# Chaetomium thermophilum CTHT_0018890 – Putative 40S ribosomal protein

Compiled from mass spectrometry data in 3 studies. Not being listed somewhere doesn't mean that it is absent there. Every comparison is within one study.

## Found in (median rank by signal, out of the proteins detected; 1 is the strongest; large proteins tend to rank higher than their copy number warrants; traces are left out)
cultured cells  rank 160 of 5000 (1 study)
mycelium  rank 250 of 3700 (1 study)

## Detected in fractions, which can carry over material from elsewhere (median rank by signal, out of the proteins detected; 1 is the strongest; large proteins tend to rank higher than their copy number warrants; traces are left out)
cultured cells, high-molecular-weight SEC fractions  rank 590 of 3000 (1 study)